Met-Ile

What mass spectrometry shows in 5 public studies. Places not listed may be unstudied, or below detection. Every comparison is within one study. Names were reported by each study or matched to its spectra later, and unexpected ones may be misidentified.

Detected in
• cultured cells (Eggerthella lenta): 1 study
• cultured cells (Fusobacterium nucleatum): 1 study
• jejunum lumen (Homo sapiens): 1 study
• intestinal lumen (Homo sapiens): 1 study
• stool (Homo sapiens): 1 study
• A549 cells (Homo sapiens): 1 study
• A549 cells (Homo sapiens with Rickettsia parkeri): 1 study
• cecal contents (Mus musculus): 1 study
• cecal contents (Mus musculus with Eggerthella lenta): 1 study
• large intestine contents (Mus musculus): 1 study
• large intestine contents (Mus musculus with Eggerthella lenta): 1 study
• small intestine contents (Mus musculus): 1 study
• small intestine contents (Mus musculus with Eggerthella lenta): 1 study

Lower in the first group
• 48 h vs 6 h of growth in CHG medium [anaerobic liquid cultures of Fusobacterium nucleatum (cells and medium)]: 2.2x (n=3)
• 48 h vs 6 h of growth in Gifu medium [anaerobic liquid cultures of Fusobacterium nucleatum (cells and medium)]: 1.5x (n=3)
• 48 h vs 6 h of growth in Mega medium [anaerobic liquid cultures of Fusobacterium nucleatum (cells and medium)]: 2.8x (n=3)